## Pleurotus ostreatus mycelium proteome on xylose versus glucose as sole carbon source (rows 1–326 of 980)

This comparison concerns submerged cultures of the oyster mushroom, Pleurotus ostreatus, given either xylose or glucose as the only carbon source. Xylose, the main hemicellulose sugar, is converted by aldo-keto reductase-family xylose reductases and then xylitol dehydrogenase to xylulose, which feeds the pentose phosphate pathway. Glucose is the preferred sugar and represses many alternative metabolic routes in fungi.

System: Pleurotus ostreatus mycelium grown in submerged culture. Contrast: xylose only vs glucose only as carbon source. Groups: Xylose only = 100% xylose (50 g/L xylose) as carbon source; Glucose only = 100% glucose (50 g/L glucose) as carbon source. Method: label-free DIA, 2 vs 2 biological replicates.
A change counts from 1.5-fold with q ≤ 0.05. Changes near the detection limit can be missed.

Of 3102 proteins compared, 508 were higher and 472 lower in “Xylose only” than in “Glucose only”.

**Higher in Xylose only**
Gene name	Accession	Description	Fold
PLEOSDRAFT_161080	A0A067NMQ1	Bulb-type lectin domain-containing protein	32x
MET3	A0A067NI66	Sulfate adenylyltransferase	22x
PLEOSDRAFT_1085824	A0A067N9M9	Ricin B-type lectin domain-containing protein	15x
PLEOSDRAFT_1056728	A0A067NVV7	L-lactate dehydrogenase (Cytochrome)	15x
PLEOSDRAFT_160636	A0A067NDV5	Carboxylic ester hydrolase	14x
PLEOSDRAFT_1090768	A0A067NHG1	Aldedh domain-containing protein	10x
PLEOSDRAFT_1111900	A0A067NL50	Abhydrolase_4 domain-containing protein	10x
PLEOSDRAFT_1055238	A0A067NMV9	Glutathione S-transferase	9.8x
PLEOSDRAFT_1090897	A0A067NDG4	Cystathionine gamma-lyase	9.4x
PLEOSDRAFT_1038306	A0A067NLH2	Copper radical oxidase	9x
PLEOSDRAFT_1087970	A0A067PBW5	Aldo_ket_red domain-containing protein	7.7x
PLEOSDRAFT_1092227	A0A067NUF3	Acetyl-CoA synthetase-like protein	7.4x
PLEOSDRAFT_1098934	A0A067PAP3	PKS_ER domain-containing protein	7.3x
PLEOSDRAFT_1071241	A0A067NII7	Formate dehydrogenase	7.1x
PLEOSDRAFT_1095211	A0A067NXE1	Thaumatin-like protein	7.1x
PLEOSDRAFT_1110655	A0A067P2Y9	PHB domain-containing protein	6.5x
PLEOSDRAFT_152448	A0A067P3U8	Aldo_ket_red domain-containing protein	6.3x
PLEOSDRAFT_1056866	A0A067NN68	Inositol-3-phosphate synthase	6.3x
PLEOSDRAFT_1077302	A0A067NKN8	Aldo_ket_red domain-containing protein	6.1x
PLEOSDRAFT_1064593	A0A067NP65	Amino_oxidase domain-containing protein	6x
PLEOSDRAFT_159983	A0A067NBF4	NAD-binding protein	5.9x
PLEOSDRAFT_1098824	A0A067NXS7	GMC_OxRdtase_N domain-containing protein	5.6x
PLEOSDRAFT_1069900	A0A067NVT9	RRM domain-containing protein	5.5x
PLEOSDRAFT_1105254	A0A067NRW7	Glutathione S-transferase	5.5x
PLEOSDRAFT_1109146	A0A067N649	PKS_ER domain-containing protein	5.5x
PLEOSDRAFT_1079552	A0A067N6H1	HET domain-containing protein	5.4x
PLEOSDRAFT_1089032	A0A067NM66	Glyco_hydro_cc domain-containing protein	5.1x
PLEOSDRAFT_1091892	A0A067NV48	PKS_ER domain-containing protein	5.1x
PLEOSDRAFT_1057999	A0A067NFJ2	Thiamine thiazole synthase	5x
PLEOSDRAFT_1074766	A0A067P3G0	Glycoside hydrolase family 43 protein	5x
PLEOSDRAFT_1064574	A0A067NS64	Amino_oxidase domain-containing protein	4.9x
PLEOSDRAFT_1090819	A0A067NHY5	Catalase	4.9x
PLEOSDRAFT_1069395	A0A067PBH4	CDP-diacylglycerol--serine O-phosphatidyltransferase	4.8x
PLEOSDRAFT_1054163	A0A067NSY2	PH-response transcription factor pacC/RIM101	4.8x
PLEOSDRAFT_1062047	A0A067P7T0	Macrofage activating glycoprotein	4.8x
PLEOSDRAFT_50038	A0A067NLR5	GMC_OxRdtase_N domain-containing protein	4.8x
PLEOSDRAFT_35990	A0A067N3B2	PAP-associated domain-containing protein	4.7x
PLEOSDRAFT_1102997	A0A067NPN3	Hydroxyacid-oxoacid transhydrogenase	4.7x
PLEOSDRAFT_1067159	A0A067NL12	Chitin deacetylase	4.7x
PLEOSDRAFT_1063593	A0A067NXJ2	RNA-binding domain-containing protein	4.6x
PLEOSDRAFT_1093407	A0A067NLN2	MFS domain-containing protein	4.4x
PLEOSDRAFT_1054608	A0A067P6N3	Glutaredoxin domain-containing protein	4.3x
PLEOSDRAFT_162749	A0A067N8C7	ClpP/crotonase	4.2x
PLEOSDRAFT_40761	A0A067NBU9	NAD-specific glutamate dehydrogenase	4.2x
PLEOSDRAFT_1056786	A0A067NKB0	Mitochondrial carrier	4.1x
PLEOSDRAFT_1087944	A0A067P0W0	NMO domain-containing protein	4.1x
PLEOSDRAFT_1067024	A0A067NPK7	Isocitrate lyase	4x
PLEOSDRAFT_1057207	A0A067NF84	Chitin deacetylase	4x
PLEOSDRAFT_1092477	A0A067NVZ0	Diaminopimelate epimerase-like protein	4x
PLEOSDRAFT_1098832	A0A067PAG4	Putative GMC-oxidase	4x
PLEOSDRAFT_1078033	A0A067NN11	PKS_ER domain-containing protein	3.9x
PLEOSDRAFT_1031764	A0A067P222	Beta-glucosidase	3.9x
PLEOSDRAFT_1093936	A0A067NMF5	NAD-binding protein	3.9x
PLEOSDRAFT_1056091	A0A067NTX9	Manganese lipoxygenase	3.9x
PLEOSDRAFT_1087809	A0A067NZC7	UBC core domain-containing protein	3.8x
PLEOSDRAFT_1114460	A0A067N954	TcdB_toxin_midN domain-containing protein	3.7x
AIM41	A0A067NJ99	Altered inheritance of mitochondria protein 41	3.7x
PLEOSDRAFT_1087559	A0A067NXI3	GPI-anchored domain-containing protein	3.6x
PLEOSDRAFT_1088347	A0A067NTN9	Sterol carrier protein 2	3.6x
PLEOSDRAFT_1049780	A0A067N6R4	Isomerase YbhE	3.5x
PLEOSDRAFT_1097392	A0A067NJD2	Glycerol kinase	3.5x
PLEOSDRAFT_1060176	A0A067N4M3	Thioredoxin domain-containing protein	3.5x
LACC6	A0A067NQH1	Laccase	3.4x
PLEOSDRAFT_1104233	A0A067NI68	Aldo_ket_red domain-containing protein	3.4x
PLEOSDRAFT_1054366	A0A067P5V4	ARM repeat-containing protein	3.4x
PLEOSDRAFT_51396	A0A067NS81	Flavodoxin-like domain-containing protein	3.4x
PLEOSDRAFT_1065683	A0A067NXW3	DUF1479-domain-containing protein	3.3x
PLEOSDRAFT_1058849	A0A067NAX0	Urease	3.3x
PLEOSDRAFT_22569	A0A067NXD4	Peptide hydrolase	3.3x
PLEOSDRAFT_1050656	A0A067N3R5	Macrofage activating glycoprotein	3.3x
LACC3	A0A067NPB6	Multi-copper oxidase superfamily	3.2x
PLEOSDRAFT_1057122	A0A067NFG8	Glycoside hydrolase family 79 protein	3.2x
PLEOSDRAFT_1085920	A0A067NAN9	DUF1996 domain-containing protein	3.2x
PLEOSDRAFT_1089691	A0A067NKH2	Aldo_ket_red domain-containing protein	3.2x
PLEOSDRAFT_33052	A0A067NBP0	Phosphoglycerate mutase-like protein	3.2x
PLEOSDRAFT_1093866	A0A067NG07	Copper radical oxidase	3.1x
PLEOSDRAFT_1089322	A0A067NTG4	Peptidase A1 domain-containing protein	3.1x
PLEOSDRAFT_1058132	A0A067NG62	Peptidase A1 domain-containing protein	3.1x
PLEOSDRAFT_1102733	A0A067NNV8	Alpha/beta-hydrolase	3.1x
PLEOSDRAFT_175713	A0A067NS24	NADH dehydrogenase [ubiquinone] 1 alpha subcomplex subunit 11	3.1x
PLEOSDRAFT_1089579	A0A067NM09	Lactamase_B domain-containing protein	3.1x
PLEOSDRAFT_1060354	A0A067NWY4	GTP-binding protein rhoA	3.1x
PLEOSDRAFT_1066284	A0A067NG35	Mitochondrial carrier	3.1x
PLEOSDRAFT_157698	A0A067NWD2	NAD-P-binding protein	3x
PLEOSDRAFT_1040766	A0A067NV01	Enoyl-CoA hydratase	3x
PLEOSDRAFT_1099139	A0A067P9R5	UBC core domain-containing protein	3x
PLEOSDRAFT_1092788	A0A067NLT9	Metalloprotease	3x
PLEOSDRAFT_172616	A0A067NY81	Alcohol oxidase	3x
PLEOSDRAFT_1053021	A0A067NUF7	Transket_pyr domain-containing protein	3x
PLEOSDRAFT_164929	A0A067P9Z3	Mucoidy inhibitor A	2.9x
PLEOSDRAFT_1063015	A0A067P3T1	Glycine cleavage system P protein	2.9x
PLEOSDRAFT_1043428	A0A067NFR7	DOPA-like domain-containing protein	2.9x
PLEOSDRAFT_155664	A0A067NSV3	Amp dependent CoA ligase	2.9x
PLEOSDRAFT_1088056	A0A067PE80	Acetyl-CoA hydrolase	2.9x
PLEOSDRAFT_1090748	A0A067N561	Secreted protein	2.9x
PLEOSDRAFT_1090676	A0A067N8D2	RRM domain-containing protein	2.9x
PLEOSDRAFT_1059932	A0A067N3J5	Serine hydroxymethyltransferase	2.9x
PLEOSDRAFT_1078151	A0A067NFE1	PKS_ER domain-containing protein	2.9x
PLEOSDRAFT_49482	A0A067NRZ3	Mitochondrial pyruvate carrier	2.8x
PLEOSDRAFT_158506	A0A067NKQ9	Aldo_ket_red domain-containing protein	2.8x
PLEOSDRAFT_36687	A0A067NF62	Saccharopine dehydrogenase	2.8x
PLEOSDRAFT_1048990	A0A067NHA8	FAD-binding PCMH-type domain-containing protein	2.8x
PLEOSDRAFT_1097157	A0A067NNA2	PKS_ER domain-containing protein	2.8x
PLEOSDRAFT_1061513	A0A067P0S2	GST N-terminal domain-containing protein	2.8x
PLEOSDRAFT_1089338	A0A067NHX4	Malate synthase	2.8x
PLEOSDRAFT_50760	A0A067NXE2	Ubiquitin-like modifier HUB1	2.8x
PLEOSDRAFT_48354	A0A067NZP4	NAD(P)-binding protein	2.8x
PLEOSDRAFT_1110004	A0A067N510	Alcohol oxidase	2.7x
PLEOSDRAFT_1061348	A0A067PBA2	ADH_N domain-containing protein	2.7x
PLEOSDRAFT_1090064	A0A067NEV8	NAD(P)-binding protein	2.7x
PLEOSDRAFT_173074	A0A067NS21	E3 SUMO-protein ligase pli1	2.7x
PLEOSDRAFT_1097095	A0A067NJW7	Oxaloacetate acetylhydrolase	2.7x
PLEOSDRAFT_1075179	A0A067NSS4	Thiolase	2.7x
cyn1	A0A067NN16	Cyanate hydratase	2.7x
PLEOSDRAFT_1040953	A0A067NJN0	Glutathione-S-transferase	2.7x
PLEOSDRAFT_1081613	A0A067P251	Glycoside hydrolase family 3 protein	2.7x
PLEOSDRAFT_1090361	A0A067N929	Ketol-acid reductoisomerase, mitochondrial	2.7x
PLEOSDRAFT_1065325	A0A067NLX2	Cytochrome b5 heme-binding domain-containing protein	2.7x
PLEOSDRAFT_1090489	A0A067NLA1	Secreted protein	2.7x
PLEOSDRAFT_1063965	A0A067NM77	3-isopropylmalate dehydratase	2.6x
PLEOSDRAFT_52152	A0A067NRB7	E2 ubiquitin-conjugating enzyme	2.6x
PLEOSDRAFT_1110514	A0A067PAB4	HMA domain-containing protein	2.6x
PLEOSDRAFT_1062961	A0A067P3M0	Ribonuclease T(2)	2.6x
PLEOSDRAFT_1076441	A0A067NRX8	Inosine triphosphate pyrophosphatase	2.6x
PLEOSDRAFT_1112748	A0A067NW89	DUF3971 domain-containing protein	2.6x
PLEOSDRAFT_1062479	A0A067NTX2	TauD domain-containing protein	2.6x
PLEOSDRAFT_1042388	A0A067NLI9	ABC transporter permease	2.6x
PLEOSDRAFT_157468	A0A067NNV4	Methyltransf_2 domain-containing protein	2.6x
PLEOSDRAFT_1112018	A0A067NZB0	Peptidase A1 domain-containing protein	2.6x
PLEOSDRAFT_1066212	A0A067NTJ0	NMO domain-containing protein	2.5x
PLEOSDRAFT_156657	A0A067P227	DJ-1_PfpI domain-containing protein	2.5x
PLEOSDRAFT_1093081	A0A067NNJ6	PAPS_reduct domain-containing protein	2.5x
PLEOSDRAFT_1051881	A0A067NYM5	Transket_pyr domain-containing protein	2.5x
PLEOSDRAFT_1093024	A0A067NRB1	Beta-glucosidase	2.5x
PLEOSDRAFT_1114476	A0A067NEA7	AAA domain-containing protein	2.5x
PLEOSDRAFT_153711	A0A067P9M6	RRF domain-containing protein	2.5x
SDH4	A0A067NJ38	Succinate dehydrogenase [ubiquinone] cytochrome b small subunit	2.5x
PLEOSDRAFT_1092197	A0A067NR84	Branched-chain-amino-acid aminotransferase	2.5x
PLEOSDRAFT_1109836	A0A067NF57	MR_MLE domain-containing protein	2.5x
PLEOSDRAFT_1087775	A0A067NZQ5	Arginase	2.5x
PLEOSDRAFT_60667	A0A067PDE5	Glycoside hydrolase family 5 protein	2.5x
PLEOSDRAFT_1073760	A0A067P2R9	Mog1p/PsbP-like protein	2.5x
PLEOSDRAFT_1095075	A0A067NFB4	O-acetylhomoserine (Thiol)-lyase	2.5x
PLEOSDRAFT_1053341	A0A067P6M2	Glycoside hydrolase family 16 protein	2.4x
PLEOSDRAFT_1035043	A0A067NVF6	Mitochondrial ATPase complex subunit ATP10	2.4x
PLEOSDRAFT_1011362	A0A067NM30	AAA domain-containing protein	2.4x
PLEOSDRAFT_1034023	A0A067P088	Aldo_ket_red domain-containing protein	2.4x
PLEOSDRAFT_1090482	A0A067NL82	PKS_ER domain-containing protein	2.4x
PLEOSDRAFT_1078827	A0A067NML2	Methyltransf_2 domain-containing protein	2.4x
SDH3	A0A067NYW6	Cytochrome b subunit of succinate dehydrogenase SDH3	2.4x
PLEOSDRAFT_1110467	A0A067P1V4	Citrate synthase	2.4x
PLEOSDRAFT_1061019	A0A067NZP8	Acyl-CoA dehydrogenase NM domain-like protein	2.4x
PLEOSDRAFT_173727	A0A067NVB1	Phenylalanine ammonia-lyase	2.4x
PLEOSDRAFT_1035364	A0A067NVS5	Malic enzyme	2.4x
PLEOSDRAFT_1090849	A0A067NI38	Triosephosphate isomerase	2.3x

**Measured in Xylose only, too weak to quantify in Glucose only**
Symbol	Accession	Protein	Replicates detected
PLEOSDRAFT_1076619	A0A067NHF2	FAD/NAD(P)-binding domain-containing protein	2/2
PLEOSDRAFT_1104183	A0A067NI15	L-ornithine N(5)-monooxygenase (NAD(P)H)	2/2
PLEOSDRAFT_1106007	A0A067NGD7	Chitin deacetylase	2/2
PLEOSDRAFT_1108769	A0A067NG83	Glycosyltransferase family 61 protein	2/2
PLEOSDRAFT_1068067	A0A067NJ20	Glycoside hydrolase family 79 protein	2/2
PLEOSDRAFT_155680	A0A067P547	Conserved secreted protein	2/2
PLEOSDRAFT_16419	A0A067N361	Transaldolase	2/2
PLEOSDRAFT_1092970	A0A067P0N0	Glucanase	2/2
PLEOSDRAFT_46323	A0A067NCR3	Alkaline phosphatase	2/2
PLEOSDRAFT_1113735	A0A067N8C4	Chitin deacetylase	2/2
PLEOSDRAFT_1106206	A0A067NNT6	ABM domain-containing protein	2/2
PLEOSDRAFT_1084212	A0A067NKP7	Alpha-carbonic anhydrase domain-containing protein	2/2
PLEOSDRAFT_48724	A0A067NXR8	Mucoidy inhibitor MuiA family protein	2/2

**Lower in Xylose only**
Gene	Protein id	Protein	Fold
PLEOSDRAFT_1040267	A0A067P1X3	Glycoside hydrolase family 16 protein	10x
PLEOSDRAFT_1034376	A0A067P8A9	FAD-binding FR-type domain-containing protein	10x
PLEOSDRAFT_1040870	A0A067NTQ1	Peptidase A1 domain-containing protein	10x
PLEOSDRAFT_170656	A0A067NKW2	TcdB_toxin_midN domain-containing protein	7.9x
PLEOSDRAFT_1090792	A0A067N8J8	Calmodulin	7.3x
PLEOSDRAFT_29772	A0A067NLC9	CMD domain-containing protein	7.1x
PLEOSDRAFT_1038297	A0A067NNF1	CipC protein	6.9x
PLEOSDRAFT_1096996	A0A067NJF4	Glucosamine-6-phosphate isomerase	6.8x
PLEOSDRAFT_61286	A0A067P4Q2	MOSC domain-containing protein	6.8x
ZIP2	A0A067NGT8	ZIP superfamily	6.8x
PLEOSDRAFT_1111274	A0A067NR56	DIOX_N domain-containing protein	6.3x
PLEOSDRAFT_1045423	A0A067NN37	Plant-expansin-like protein	6.3x
PLEOSDRAFT_1088548	A0A067NRZ7	Peptidase_S8 domain-containing protein	5.3x
PLEOSDRAFT_1033314	A0A067NUF0	Carbohydrate-binding module family 13 protein	5.2x
PLEOSDRAFT_1055405	A0A067NMW5	Peptidase A1 domain-containing protein	5.1x
PLEOSDRAFT_34850	A0A067N7J5	Non-ribosomal peptide synthetase	5x
PLEOSDRAFT_1095305	A0A067NYS7	F-box domain-containing protein	4.7x
PLEOSDRAFT_1090971	A0A067NEA8	Phospholipase C/P1 nuclease domain-containing protein	4.7x
plyB	A0A067NP23	Pleurotolysin B	4.6x
PLEOSDRAFT_1040478	A0A067NKI5	Phage protein	4.6x
PLEOSDRAFT_1065295	A0A067NV22	Copper radical oxidase	4.6x
PLEOSDRAFT_1083674	A0A067NIC2	F-box domain-containing protein	4.5x
PLEOSDRAFT_1060369	A0A067NXE9	Carboxylic ester hydrolase	4.3x
PLEOSDRAFT_1062065	A0A067P6D9	PSDC domain-containing protein	4.3x
PLEOSDRAFT_1089496	A0A067NW83	Rpel repeat protein	4.3x
QCR6	A0A067NSD9	QCR6, subunit of the ubiquinol cytochrome-c reductase complex	4.2x
PLEOSDRAFT_1038255	A0A067NLF0	Clr5 domain-containing protein	4.2x
PLEOSDRAFT_1089829	A0A067NF09	M20_dimer domain-containing protein	3.9x
PLEOSDRAFT_1089609	A0A067NM95	CBM20 domain-containing protein	3.7x
PLEOSDRAFT_1051309	A0A067N575	C2H2-type domain-containing protein	3.7x
PLEOSDRAFT_34402	A0A067NB47	Acetyl-CoA synthetase-like protein	3.7x
PLEOSDRAFT_1092914	A0A067P0B8	1-alkyl-2-acetylglycerophosphocholine esterase	3.7x
PLEOSDRAFT_1032791	A0A067P234	Peptide-N4-(N-acetyl-beta-glucosaminyl)asparagine amidase A	3.7x
PLEOSDRAFT_1064662	A0A067NUR4	Glycosyltransferase family 2 protein	3.6x
PLEOSDRAFT_172505	A0A067NYR0	Skin secretory protein xP2-like	3.6x
PLEOSDRAFT_1032808	A0A067PB61	Amidohydro-rel domain-containing protein	3.5x
PLEOSDRAFT_1089409	A0A067NKT0	Dirigent protein	3.5x
PLEOSDRAFT_157203	A0A067NR58	Zn-dependent exopeptidase	3.3x
PLEOSDRAFT_1039395	A0A067NLM2	PQQ_3 domain-containing protein	3.2x
PLEOSDRAFT_1088565	A0A067P4S5	60S ribosomal protein L13	3.2x
PLEOSDRAFT_1111275	A0A067NTR7	N-acetylmuramoyl-L-alanine amidase domain-containing protein	3.2x
PLEOSDRAFT_1036105	A0A067NVJ8	BTB domain-containing protein	3.1x
PLEOSDRAFT_1090255	A0A067NJ94	MARVEL domain-containing protein	3.1x
PLEOSDRAFT_1064571	A0A067P0B2	Peptidase A1 domain-containing protein	3.1x
PLEOSDRAFT_1068826	A0A067NEH8	RNA helicase	3.1x
PLEOSDRAFT_1093149	A0A067P1Y8	Peptide transporter PTR2B	3.1x
PLEOSDRAFT_1112600	A0A067NTV2	Minor extracellular protease vpr	3.1x
PLEOSDRAFT_1112289	A0A067P0R8	N-acetyltransferase domain-containing protein	3.1x
PLEOSDRAFT_1087899	A0A067NZZ6	FAS1 domain-containing protein	3.1x
PLEOSDRAFT_1114125	A0A067NI47	Glycoside hydrolase family 30 protein	3x
PLEOSDRAFT_1092754	A0A067NM31	Gamma interferon inducible lysosomal thiol reductase	3x
PLEOSDRAFT_1047810	A0A067NKL2	Beta-lactamase domain-containing protein	3x
PLEOSDRAFT_1040703	A0A067NUS2	Adenosylmethionine decarboxylase	3x
PLEOSDRAFT_1089988	A0A067NM22	Macrofage activating glycoprotein	2.9x
PLEOSDRAFT_1090596	A0A067N7H6	ATP synthase F1 subunit epsilon	2.9x
PLEOSDRAFT_1066015	A0A067NSW3	Carboxypeptidase	2.9x
PLEOSDRAFT_168595	A0A067NSY3	CP2 domain-containing protein	2.8x
PLEOSDRAFT_1088526	A0A067P301	Ribosomal protein L15	2.8x
PLEOSDRAFT_1067734	A0A067N698	Macrofage activating glycoprotein	2.8x
PLEOSDRAFT_30004	A0A067NTJ8	Fungal_trans domain-containing protein	2.7x
PLEOSDRAFT_1074109	A0A067PDT3	Phosphoglycerate mutase-like protein	2.7x
PLEOSDRAFT_1035741	A0A067P4V7	Phosphoglycerate mutase-like protein	2.7x
PLEOSDRAFT_1056414	A0A067NJ89	Glycoside hydrolase family 5 protein	2.7x
PLEOSDRAFT_1090002	A0A067NMI3	FHA domain-containing protein	2.7x
PLEOSDRAFT_1080042	A0A067N544	PKS_ER domain-containing protein	2.7x
PLEOSDRAFT_1054597	A0A067P6M4	Carbohydrate-binding module family 13 protein	2.7x
PLEOSDRAFT_1095933	A0A067P3I8	Protein kinase domain-containing protein	2.7x
PLEOSDRAFT_1085758	A0A067NKK8	Kinase-like protein	2.7x
plyA	A0A067NCW7	Ostreolysin-like protein	2.7x
PLEOSDRAFT_1073557	A0A067PA52	UPF0658 Golgi apparatus membrane protein C23H3.04	2.7x
PLEOSDRAFT_1113268	A0A067NFV5	Actin filament-coating protein tropomyosin	2.6x
PLEOSDRAFT_1066752	A0A067NFB3	Beta-galactosidase	2.6x
PLEOSDRAFT_19428	A0A067NZ60	Carboxypeptidase	2.6x
DyP1	A0A067NHL8	DyP-type peroxidase	2.6x
PLEOSDRAFT_1037406	A0A067NQT3	MFS general substrate transporter	2.6x
PLEOSDRAFT_1020527	A0A067NSB1	Leo1-like protein	2.6x
PLEOSDRAFT_1098006	A0A067N7T7	Glycoside hydrolase family 18 protein	2.6x
PLEOSDRAFT_1071657	A0A067NRB2	DnaJ-X domain-containing protein	2.6x
PLEOSDRAFT_1048324	A0A067N7A2	Ig-like domain-containing protein	2.6x
PLEOSDRAFT_1114616	A0A067N3B6	NAD(P)-binding protein	2.6x
PLEOSDRAFT_1051587	A0A067NX31	Ribosomal protein L34e	2.6x
PLEOSDRAFT_1088025	A0A067P478	Cerato-platanin	2.6x
PLEOSDRAFT_42178	A0A067N508	G domain-containing protein	2.6x
PLEOSDRAFT_1040237	A0A067NZG0	Ribosomal protein L7/L12	2.6x
PLEOSDRAFT_1089682	A0A067NJZ0	Subtilase	2.6x
PLEOSDRAFT_1045574	A0A067NCD9	Peptidase S28	2.5x
PLEOSDRAFT_1088496	A0A067NRY6	Phosphatidylglycerol/phosphatidylinositol transfer protein	2.5x
PLEOSDRAFT_1101341	A0A067P3C5	Peptide-N4-(N-acetyl-beta-glucosaminyl)asparagine amidase A	2.5x
PLEOSDRAFT_1101344	A0A067NR26	Poly [ADP-ribose] polymerase	2.5x
PLEOSDRAFT_1064731	A0A067NUX5	G-alpha-domain-containing protein	2.5x
PLEOSDRAFT_1046493	A0A067NN21	PH domain-containing protein	2.5x
PLEOSDRAFT_1111004	A0A067P681	Cytochrome P450	2.5x
PLEOSDRAFT_1062010	A0A067NV33	60S ribosomal protein L39	2.5x
PLEOSDRAFT_1062095	A0A067P7X3	Multidrug resistance-associated ABC transporter	2.5x
PLEOSDRAFT_1112178	A0A067NYM8	NMO domain-containing protein	2.5x
PLEOSDRAFT_1105670	A0A067NT32	SF3b1 domain-containing protein	2.5x
PLEOSDRAFT_1061253	A0A067PCH8	Aldo_ket_red domain-containing protein	2.5x
PLEOSDRAFT_1089909	A0A067NTH6	Ribosomal_L16 domain-containing protein	2.5x
PLEOSDRAFT_1110177	A0A067P7X2	Glycoside hydrolase family 92 protein	2.5x
PLEOSDRAFT_1037343	A0A067NPY5	GMC_OxRdtase_N domain-containing protein	2.5x
PLEOSDRAFT_1073145	A0A067P9X5	Zn(2)-C6 fungal-type domain-containing protein	2.5x
PLEOSDRAFT_1070894	A0A067NMU9	60S ribosomal protein L36	2.5x
PLEOSDRAFT_1076966	A0A067NLS2	Alpha-mannosidase	2.5x
PLEOSDRAFT_1038239	A0A067NSE2	60S ribosomal protein L3	2.4x
PLEOSDRAFT_1102622	A0A067NKW4	GPI anchored protein	2.4x
PLEOSDRAFT_1035754	A0A067P1A5	Xylan 1,4-beta-xylosidase	2.4x
PLEOSDRAFT_1053977	A0A067P4P1	Ribosomal_S17_N domain-containing protein	2.4x
PLEOSDRAFT_1081132	A0A067P4N3	Phosducin domain-containing protein	2.4x
PLEOSDRAFT_158069	A0A067NM19	TSPc domain-containing protein	2.4x
PLEOSDRAFT_31133	A0A067NIH1	M20_dimer domain-containing protein	2.4x
PLEOSDRAFT_1101307	A0A067NQH9	4F5 domain-containing protein	2.4x
PLEOSDRAFT_1061874	A0A067NXP9	Lipid droplet-associated perilipin protein	2.4x
PLEOSDRAFT_1076451	A0A067P095	Vacuolar protein sorting-associated protein 41	2.4x
PLEOSDRAFT_172208	A0A067N4M9	NAD(P)-binding protein	2.4x
PLEOSDRAFT_1041897	A0A067NV10	Similar to	2.4x
PLEOSDRAFT_1107749	A0A067NML0	N-acetyltransferase domain-containing protein	2.4x
PLEOSDRAFT_1061756	A0A067P1Z2	C2 domain-containing protein	2.4x
PLEOSDRAFT_1112875	A0A067NWY0	40S ribosomal protein S23	2.4x
PLEOSDRAFT_1094621	A0A067N7S5	Peptide hydrolase	2.4x
PLEOSDRAFT_173472	A0A067NQL3	Glycoside hydrolase family 79 protein	2.4x
PLEOSDRAFT_1113575	A0A067NCQ5	Protein-S-isoprenylcysteine O-methyltransferase	2.4x
PLEOSDRAFT_1113199	A0A067NRM9	FAD_binding_3 domain-containing protein	2.3x
PLEOSDRAFT_1077336	A0A067NRV0	RRM Nup35-type domain-containing protein	2.3x
PLEOSDRAFT_1112555	A0A067NKA1	Prefoldin subunit 4	2.3x
PLEOSDRAFT_1077820	A0A067NGT5	60S ribosomal protein L37a	2.3x
PLEOSDRAFT_1099577	A0A067NZX2	DUF4604 domain-containing protein	2.3x
PLEOSDRAFT_1029939	A0A067NIE8	Very-long-chain (3R)-3-hydroxyacyl-CoA dehydratase	2.3x
PLEOSDRAFT_1069433	A0A067NZ04	Reverse transcriptase	2.3x
PLEOSDRAFT_1033008	A0A067P7W2	DNA damage-binding protein 1	2.3x
PLEOSDRAFT_1096081	A0A067NSF7	Reverse transcriptase domain-containing protein	2.3x
PLEOSDRAFT_1110642	A0A067P089	P-loop containing nucleoside triphosphate hydrolase protein	2.3x
PLEOSDRAFT_1067213	A0A067N968	Methyltransf_25 domain-containing protein	2.3x
PLEOSDRAFT_1105627	A0A067NIB4	DLH domain-containing protein	2.3x
PLEOSDRAFT_1034680	A0A067NUA1	Glycoside hydrolase family 3 protein	2.3x
PLEOSDRAFT_1049697	A0A067N8X9	WD_REPEATS_REGION domain-containing protein	2.3x
PLEOSDRAFT_1064455	A0A067NRL6	Cytochrome b5 heme-binding domain-containing protein	2.2x
PLEOSDRAFT_1061613	A0A067PDR3	Cerato-platanin	2.2x
PLEOSDRAFT_1114088	A0A067NHT3	Rhodanese domain-containing protein	2.2x
PLEOSDRAFT_1111621	A0A067NSC3	Exocyst complex component Sec8	2.2x
PLEOSDRAFT_51148	A0A067NKN7	SEC7 domain-containing protein	2.2x
PLEOSDRAFT_1089421	A0A067NHZ5	40S ribosomal protein S8	2.2x
PLEOSDRAFT_161310	A0A067NCH3	Erg28-like protein	2.2x
PLEOSDRAFT_28467	A0A067NM68	Amidohydro-rel domain-containing protein	2.2x
PLEOSDRAFT_1032663	A0A067P102	Amidase domain-containing protein	2.2x
PLEOSDRAFT_1043990	A0A067NFU9	Glutaredoxin domain-containing protein	2.2x
PLEOSDRAFT_1109874	A0A067NG89	Extracellular metalloproteinase	2.2x
PLEOSDRAFT_1092656	A0A067NL69	Mannosyl-glycoprotein endo-beta-N-acetylglucosaminidase	2.2x
PLEOSDRAFT_1044894	A0A067NGR8	Ribos_L4_asso_C domain-containing protein	2.2x
PLEOSDRAFT_1057320	A0A067NIP1	Histone H3	2.2x
PLEOSDRAFT_1030956	A0A067P1X6	AA_permease domain-containing protein	2.2x
PLEOSDRAFT_1114640	A0A067N3M1	Copper radical oxidase	2.2x
PLEOSDRAFT_1032640	A0A067P9D8	TAP42-like protein	2.2x
PLEOSDRAFT_1066156	A0A067NFS2	Ribosomal protein L37	2.2x
PLEOSDRAFT_1065637	A0A067NXR5	Glycoside hydrolase family 31 protein	2.2x

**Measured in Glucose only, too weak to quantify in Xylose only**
Gene	Accession	Description	Replicates detected
PLEOSDRAFT_1093037	A0A067NZH7	MFS domain-containing protein	2/2
VP3	A0A067NKY1	Peroxidase	2/2
PLEOSDRAFT_1114007	A0A067NAT9	Methyltransf_2 domain-containing protein	2/2
PLEOSDRAFT_1049583	A0A067NGL9	Amidohydro-rel domain-containing protein	2/2

On xylose, several aldo-keto reductase-domain proteins rise, a family that includes fungal xylose reductases, and transaldolase of the pentose phosphate pathway is detected only in the xylose cultures. Sulfate adenylyltransferase (MET3) and cystathionine gamma-lyase also rise strongly, pointing to increased sulfur amino acid metabolism. Lower on xylose are several secreted peptidases, pleurotolysin B and a versatile peroxidase (VP3), which was detected only in the glucose cultures.